== HOOK3 – Hook microtubule tethering protein 3 in Felis catus ==

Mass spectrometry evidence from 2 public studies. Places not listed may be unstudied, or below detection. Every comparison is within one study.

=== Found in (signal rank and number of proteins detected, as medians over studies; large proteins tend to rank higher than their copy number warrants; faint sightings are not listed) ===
connective tissue  rank 790 of 1800 (1 study)
skeletal muscle  rank 1100 of 2100 (1 study)
oocytes  rank 2000 of 3200 (1 study)